# Succinyl-CoA:3-ketoacid-coenzyme A transferase (OXCT1) in Macaca fascicularis

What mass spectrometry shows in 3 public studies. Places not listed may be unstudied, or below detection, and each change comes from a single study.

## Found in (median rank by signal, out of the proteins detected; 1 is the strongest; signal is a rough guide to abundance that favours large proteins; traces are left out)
  sperm	rank 120 of 1500 (1 study)
  cerebral cortex	rank 370 of 5300 (1 study)
  spinal cord	rank 1000 of 5200 (1 study)

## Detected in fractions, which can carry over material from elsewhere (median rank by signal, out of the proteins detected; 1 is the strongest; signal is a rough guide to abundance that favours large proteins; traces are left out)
  cerebral cortex, synaptosomes	rank 140 of 7900 (1 study)